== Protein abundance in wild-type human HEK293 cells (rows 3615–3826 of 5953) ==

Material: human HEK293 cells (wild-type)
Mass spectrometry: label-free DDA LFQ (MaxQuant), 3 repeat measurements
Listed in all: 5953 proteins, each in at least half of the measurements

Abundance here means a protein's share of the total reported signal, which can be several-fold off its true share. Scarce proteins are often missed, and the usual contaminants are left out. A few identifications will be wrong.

3615. TRIM23 (E3 ubiquitin-protein ligase TRIM23)	24 ppm
3616. TP53BP2 (Apoptosis-stimulating of p53 protein 2)	24 ppm
3617. MALSU1 (Mitochondrial assembly of ribosomal large subunit protein 1)	24 ppm
3618. CD320 (CD320 antigen)	24 ppm
3619. GTF3C6 (General transcription factor 3C polypeptide 6)	24 ppm
3620. COX20 (Cytochrome c oxidase assembly protein COX20, mitochondrial)	24 ppm
3621. UFSP2 (Ufm1-specific protease 2)	24 ppm
3622. ECE1 (Endothelin-converting enzyme 1)	24 ppm
3623. INTS5 (Integrator complex subunit 5)	24 ppm
3624. STXBP2 (Syntaxin-binding protein 2)	24 ppm
3625. AP2A2 (AP-2 complex subunit alpha-2)	24 ppm
3626. TNKS1BP1 (182 kDa tankyrase-1-binding protein)	24 ppm
3627. RANGRF (Ran guanine nucleotide release factor)	24 ppm
3628. CDC16 (Cell division cycle protein 16 homolog)	24 ppm
3629. PSMG3 (Proteasome assembly chaperone 3)	24 ppm
3630. GOLGA2 (Golgin subfamily A member 2)	24 ppm
3631. ACSL1 (Long-chain-fatty-acid--CoA ligase 1)	24 ppm
3632. ROCK1 (Rho-associated protein kinase 1)	24 ppm
3633. YIPF3 (Protein YIPF3)	24 ppm
3634. NIBAN1 (Protein Niban 1)	24 ppm
3635. ABCC1 (Multidrug resistance-associated protein 1)	24 ppm
3636. RSRC2 (Arginine/serine-rich coiled-coil protein 2)	24 ppm
3637. DCPS (m7GpppX diphosphatase)	24 ppm
3638. GEMIN7 (Gem-associated protein 7)	24 ppm
3639. CKAP2 (Cytoskeleton-associated protein 2)	24 ppm
3640. SDR39U1 (Epimerase family protein SDR39U1)	24 ppm
3641. CSNK1A1/CSNK1A1L (Casein kinase I isoform alpha)	24 ppm
3642. COX16 (Cytochrome c oxidase assembly protein COX16 homolog, mitochondrial)	24 ppm
3643. RPUSD3 (Mitochondrial mRNA pseudouridine synthase RPUSD3)	24 ppm
3644. FLAD1 (FAD synthase)	24 ppm
3645. ARL1 (ADP-ribosylation factor-like protein 1)	24 ppm
3646. SIRT2 (NAD-dependent protein deacetylase sirtuin-2)	24 ppm
3647. PDPR (Pyruvate dehydrogenase phosphatase regulatory subunit, mitochondrial)	24 ppm
3648. SFT2D3 (Vesicle transport protein SFT2C)	24 ppm
3649. FOXRED1 (FAD-dependent oxidoreductase domain-containing protein 1)	24 ppm
3650. NAA25 (N-alpha-acetyltransferase 25, NatB auxiliary subunit)	24 ppm
3651. NEK9 (Serine/threonine-protein kinase Nek9)	24 ppm
3652. NUDT9 (ADP-ribose pyrophosphatase, mitochondrial)	24 ppm
3653. FAM241A (Uncharacterized protein FAM241A)	24 ppm
3654. PML (Protein PML)	24 ppm
3655. AKT2 (RAC-beta serine/threonine-protein kinase)	24 ppm
3656. NDRG2 (Protein NDRG2)	24 ppm
3657. CYFIP2 (Cytoplasmic FMR1-interacting protein 2)	24 ppm
3658. MTOR (Serine/threonine-protein kinase mTOR)	24 ppm
3659. DCAF8 (DDB1- and CUL4-associated factor 8)	24 ppm
3660. GATD1 (Glutamine amidotransferase-like class 1 domain-containing protein 1)	24 ppm
3661. SLC12A4 (Solute carrier family 12 member 4)	24 ppm
3662. ITGAV (Integrin alpha-V)	24 ppm
3663. GPT2 (Alanine aminotransferase 2)	24 ppm
3664. ATP11C (Phospholipid-transporting ATPase IG)	24 ppm
3665. NAGA (Alpha-N-acetylgalactosaminidase)	24 ppm
3666. GPR89B/GPR89A (Golgi pH regulator B)	24 ppm
3667. HARS2 (Histidine--tRNA ligase, mitochondrial)	24 ppm
3668. PAK1 (Serine/threonine-protein kinase PAK 1)	24 ppm
3669. ANO6 (Anoctamin-6)	24 ppm
3670. TAP1 (Antigen peptide transporter 1)	24 ppm
3671. ALG5 (Dolichyl-phosphate beta-glucosyltransferase)	24 ppm
3672. DCUN1D1 (DCN1-like protein 1)	24 ppm
3673. GJA1 (Gap junction alpha-1 protein)	24 ppm
3674. JMY (Junction-mediating and -regulatory protein)	24 ppm, detected in 2 of 3
3675. DHCR24 (Delta(24)-sterol reductase)	24 ppm
3676. PCID2 (PCI domain-containing protein 2)	24 ppm
3677. MAP7 (Ensconsin)	24 ppm, detected in 2 of 3
3678. RBM26 (RNA-binding protein 26)	24 ppm
3679. KIF5A (Kinesin heavy chain isoform 5A)	24 ppm
3680. GLMP (Glycosylated lysosomal membrane protein)	23 ppm
3681. CMTR1 (Cap-specific mRNA (nucleoside-2'-O-)-methyltransferase 1)	23 ppm
3682. UNC119B (Protein unc-119 homolog B)	23 ppm
3683. RTN4IP1 (NAD(P)H oxidoreductase RTN4IP1, mitochondrial)	23 ppm
3684. RABL3 (Rab-like protein 3)	23 ppm
3685. USP22 (Ubiquitin carboxyl-terminal hydrolase 22)	23 ppm
3686. RIOX2 (Ribosomal oxygenase 2)	23 ppm
3687. MRPL2 (Large ribosomal subunit protein uL2m)	23 ppm, detected in 2 of 3
3688. RAB31 (Ras-related protein Rab-31)	23 ppm
3689. GLRX (Glutaredoxin-1)	23 ppm
3690. ANK3 (Ankyrin-3)	23 ppm
3691. TMUB2 (Transmembrane and ubiquitin-like domain-containing protein 2)	23 ppm
3692. PDK1 ([Pyruvate dehydrogenase (acetyl-transferring)] kinase isozyme 1, mitochondrial)	23 ppm
3693. DICER1 (Endoribonuclease Dicer)	23 ppm
3694. UBE3C (Ubiquitin-protein ligase E3C)	23 ppm
3695. NSUN5 (28S rRNA (cytosine-C(5))-methyltransferase)	23 ppm
3696. GXYLT1 (Glucoside xylosyltransferase 1)	23 ppm
3697. SLC25A19 (Mitochondrial thiamine pyrophosphate carrier)	23 ppm
3698. ZNF787 (Zinc finger protein 787)	23 ppm
3699. GOLGA7 (Golgin subfamily A member 7)	23 ppm
3700. CGGBP1 (CGG triplet repeat-binding protein 1)	23 ppm
3701. SLC7A6 (Y+L amino acid transporter 2)	23 ppm
3702. C9orf78 (Splicing factor C9orf78)	23 ppm
3703. EGLN1 (Egl nine homolog 1)	23 ppm
3704. ITSN1 (Intersectin-1)	23 ppm
3705. QTRT2 (Queuine tRNA-ribosyltransferase accessory subunit 2)	23 ppm
3706. MON2 (Protein MON2 homolog)	23 ppm
3707. YIPF5 (Protein YIPF5)	23 ppm
3708. GET4 (Golgi to ER traffic protein 4 homolog)	23 ppm
3709. PRKAR2B (cAMP-dependent protein kinase type II-beta regulatory subunit)	23 ppm
3710. WIZ (Protein Wiz)	23 ppm
3711. GATB (Glutamyl-tRNA(Gln) amidotransferase subunit B, mitochondrial)	23 ppm
3712. RMND1 (Required for meiotic nuclear division protein 1 homolog)	23 ppm
3713. PANK4 (4'-phosphopantetheine phosphatase)	23 ppm
3714. WDR48 (WD repeat-containing protein 48)	23 ppm
3715. CCDC138 (Coiled-coil domain-containing protein 138)	23 ppm, detected in 2 of 3
3716. ERI3 (ERI1 exoribonuclease 3)	23 ppm
3717. ALG6 (Dolichyl pyrophosphate Man9GlcNAc2 alpha-1,3-glucosyltransferase)	23 ppm
3718. PYURF (Protein preY, mitochondrial)	23 ppm
3719. HMGN1 (Non-histone chromosomal protein HMG-14)	23 ppm
3720. ERGIC2 (Endoplasmic reticulum-Golgi intermediate compartment protein 2)	23 ppm
3721. GRK6 (G protein-coupled receptor kinase 6)	23 ppm
3722. TMEM106B (Transmembrane protein 106B)	23 ppm
3723. CLN5 (Bis(monoacylglycero)phosphate synthase CLN5)	23 ppm
3724. ASF1A (Histone chaperone ASF1A)	23 ppm
3725. XPC (DNA repair protein complementing XP-C cells)	23 ppm
3726. DHODH (Dihydroorotate dehydrogenase (quinone), mitochondrial)	23 ppm
3727. CDK9 (Cyclin-dependent kinase 9)	23 ppm
3728. TTC7B (Tetratricopeptide repeat protein 7B)	23 ppm
3729. C19orf47 (Uncharacterized protein C19orf47)	23 ppm
3730. SLC27A2 (Long-chain fatty acid transport protein 2)	23 ppm
3731. GMPPA (Mannose-1-phosphate guanylyltransferase regulatory subunit alpha)	23 ppm
3732. RTF1 (RNA polymerase-associated protein RTF1 homolog)	23 ppm
3733. RIMOC1 (RAB7A-interacting MON1-CCZ1 complex subunit 1)	23 ppm
3734. CNOT11 (CCR4-NOT transcription complex subunit 11)	23 ppm
3735. ZMYM4 (Zinc finger MYM-type protein 4)	23 ppm
3736. MRPL20 (Large ribosomal subunit protein bL20m)	23 ppm
3737. COL12A1 (Collagen alpha-1(XII) chain)	23 ppm, detected in 2 of 3
3738. UCK1 (Uridine-cytidine kinase 1)	23 ppm
3739. NEDD4L (E3 ubiquitin-protein ligase NEDD4-like)	23 ppm
3740. CST3 (Cystatin-C)	23 ppm
3741. RAB8B (Ras-related protein Rab-8B)	23 ppm
3742. PRKAG1 (5'-AMP-activated protein kinase subunit gamma-1)	23 ppm
3743. RBM6 (RNA-binding protein 6)	23 ppm
3744. ACTMAP (Actin maturation protease)	23 ppm
3745. RETSAT (All-trans-retinol 13,14-reductase)	23 ppm
3746. ATE1 (Arginyl-tRNA--protein transferase 1)	23 ppm
3747. TYSND1 (Peroxisomal leader peptide-processing protease)	23 ppm
3748. NEMP1 (Nuclear envelope integral membrane protein 1)	23 ppm
3749. RTL8A (Retrotransposon Gag-like protein 8A)	23 ppm
3750. PPP1R14C (Protein phosphatase 1 regulatory subunit 14C)	23 ppm
3751. SCD5 (Stearoyl-CoA desaturase 5)	23 ppm
3752. MZT2B (Mitotic-spindle organizing protein 2B)	23 ppm
3753. ZC3HC1 (Zinc finger C3HC-type protein 1)	23 ppm
3754. SDHAF2 (Succinate dehydrogenase assembly factor 2, mitochondrial)	22 ppm
3755. NUSAP1 (Nucleolar and spindle-associated protein 1)	22 ppm
3756. MPDZ (Multiple PDZ domain protein)	22 ppm
3757. AP1S1 (AP-1 complex subunit sigma-1A)	22 ppm
3758. CEP43 (Centrosomal protein 43)	22 ppm
3759. APOBEC3C (DNA dC->dU-editing enzyme APOBEC-3C)	22 ppm
3760. LYN (Tyrosine-protein kinase Lyn)	22 ppm
3761. EXOC5 (Exocyst complex component 5)	22 ppm
3762. TDRKH (Tudor and KH domain-containing protein)	22 ppm
3763. JUN (Transcription factor Jun)	22 ppm
3764. DCK (Deoxycytidine kinase)	22 ppm
3765. PTPRK (Receptor-type tyrosine-protein phosphatase kappa)	22 ppm
3766. CAAP1 (Caspase activity and apoptosis inhibitor 1)	22 ppm
3767. BTAF1 (TATA-binding protein-associated factor 172)	22 ppm
3768. TACC3 (Transforming acidic coiled-coil-containing protein 3)	22 ppm
3769. ARF6 (ADP-ribosylation factor 6)	22 ppm
3770. OSBPL9 (Oxysterol-binding protein-related protein 9)	22 ppm
3771. BRPF1 (Peregrin)	22 ppm
3772. EXOSC2 (Exosome complex component RRP4)	22 ppm
3773. MT-CO1 (Cytochrome c oxidase subunit 1)	22 ppm
3774. FAS (Tumor necrosis factor receptor superfamily member 6)	22 ppm
3775. WDR11 (WD repeat-containing protein 11)	22 ppm
3776. NUP42 (Nucleoporin NUP42)	22 ppm
3777. PLK1 (Serine/threonine-protein kinase PLK1)	22 ppm
3778. CNOT2 (CCR4-NOT transcription complex subunit 2)	22 ppm
3779. ACBD6 (Acyl-CoA-binding domain-containing protein 6)	22 ppm
3780. SCCPDH (Saccharopine dehydrogenase-like oxidoreductase)	22 ppm
3781. FARP1 (FERM, ARHGEF and pleckstrin domain-containing protein 1)	22 ppm
3782. TRAM1 (Translocating chain-associated membrane protein 1)	22 ppm
3783. CDC23 (Cell division cycle protein 23 homolog)	22 ppm
3784. USF2 (Upstream stimulatory factor 2)	22 ppm
3785. ODR4 (Protein odr-4 homolog)	22 ppm
3786. MPP2 (MAGUK p55 subfamily member 2)	22 ppm
3787. SLC35F2 (Solute carrier family 35 member F2)	22 ppm
3788. CERS1 (Ceramide synthase 1)	22 ppm
3789. WDFY1 (WD repeat and FYVE domain-containing protein 1)	22 ppm
3790. PALS1 (Protein PALS1)	22 ppm
3791. SWAP70 (Switch-associated protein 70)	22 ppm
3792. UPF3B (Regulator of nonsense transcripts 3B)	22 ppm
3793. PARVA (Alpha-parvin)	22 ppm
3794. SGK3 (Serine/threonine-protein kinase Sgk3)	22 ppm, detected in 2 of 3
3795. MOXD1 (DBH-like monooxygenase protein 1)	22 ppm
3796. ATRX (Transcriptional regulator ATRX)	22 ppm
3797. PSMG2 (Proteasome assembly chaperone 2)	22 ppm
3798. TAX1BP3 (Tax1-binding protein 3)	22 ppm
3799. SETD3 (Actin-histidine N-methyltransferase)	22 ppm
3800. PPP2R1B (Serine/threonine-protein phosphatase 2A 65 kDa regulatory subunit A beta isoform)	22 ppm
3801. B3GAT3 (Galactosylgalactosylxylosylprotein 3-beta-glucuronosyltransferase 3)	22 ppm
3802. MLLT1 (Protein ENL)	22 ppm
3803. KIF1A (Kinesin-like protein KIF1A)	22 ppm
3804. MED4 (Mediator of RNA polymerase II transcription subunit 4)	22 ppm
3805. ARL6IP6 (ADP-ribosylation factor-like protein 6-interacting protein 6)	22 ppm
3806. LSG1 (Large subunit GTPase 1 homolog)	22 ppm
3807. RHOB (Rho-related GTP-binding protein RhoB)	22 ppm
3808. CLASP2 (CLIP-associating protein 2)	22 ppm
3809. TRMT61A (tRNA (adenine(58)-N(1))-methyltransferase catalytic subunit TRMT61A)	22 ppm
3810. ZCCHC9 (Zinc finger CCHC domain-containing protein 9)	22 ppm
3811. RNF5 (E3 ubiquitin-protein ligase RNF5)	22 ppm
3812. RSRC1 (Serine/Arginine-related protein 53)	22 ppm
3813. DERA (Deoxyribose-phosphate aldolase)	22 ppm
3814. CYP20A1 (Cytochrome P450 20A1)	22 ppm
3815. NUDCD1 (NudC domain-containing protein 1)	22 ppm
3816. TEX264 (Testis-expressed protein 264)	22 ppm
3817. DOHH (Deoxyhypusine hydroxylase)	22 ppm
3818. CMTM6 (CKLF-like MARVEL transmembrane domain-containing protein 6)	22 ppm, detected in 2 of 3
3819. TNFRSF10A (Tumor necrosis factor receptor superfamily member 10A)	22 ppm
3820. ALG1 (Chitobiosyldiphosphodolichol beta-mannosyltransferase)	22 ppm
3821. MRFAP1 (MORF4 family-associated protein 1)	22 ppm
3822. DPH5 (Diphthine methyl ester synthase)	22 ppm
3823. CENPF (Centromere protein F)	22 ppm
3824. INCENP (Inner centromere protein)	22 ppm
3825. PRR3 (Proline-rich protein 3)	22 ppm
3826. EMC6 (ER membrane protein complex subunit 6)	22 ppm, detected in 2 of 3